**COR1 (Cytochrome b-c1 complex reductase subunit, mitochondrial), Candida albicans**

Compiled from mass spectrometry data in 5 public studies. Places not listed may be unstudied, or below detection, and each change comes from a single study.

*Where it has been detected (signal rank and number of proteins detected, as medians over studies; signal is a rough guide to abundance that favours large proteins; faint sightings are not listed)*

- bone marrow-derived macrophages (Mus musculus with Candida albicans); no. 540 of 9300 (1 study)
- cultured cells; no. 350 of 3600 (3 studies, 180 to 370)

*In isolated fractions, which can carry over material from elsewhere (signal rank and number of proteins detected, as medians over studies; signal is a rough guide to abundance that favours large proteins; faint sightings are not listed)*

- cultured cells, mitochondria; no. 6 of 2000 (1 study)

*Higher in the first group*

- Candida albicans SC5314 cells | YNB-NAG vs YNB minimal medium | 2-fold (n=4)